== Cricetulus griseus I79_021034 (V-type proton ATPase subunit S1) [G3IBK8] ==

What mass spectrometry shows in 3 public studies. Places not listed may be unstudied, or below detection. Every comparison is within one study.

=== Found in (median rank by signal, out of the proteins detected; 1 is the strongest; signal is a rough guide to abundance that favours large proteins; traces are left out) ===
CHO-K1GS cells | rank 1200 of 4700 (1 study)
CHO-K1 cells | rank 2700 of 5000 (2 studies, 2300 to 3000)

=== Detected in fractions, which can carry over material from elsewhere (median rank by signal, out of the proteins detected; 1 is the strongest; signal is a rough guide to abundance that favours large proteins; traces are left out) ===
CHO cells, subcellular fractions pooled | rank 1400 of 4600 (1 study)

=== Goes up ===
monoclonal antibody-producing CHO-K1 cells grown in serum-free suspension culture | temperature shift to 31 °C (24 h after shift) vs 37 °C control | 1.6-fold (n=3)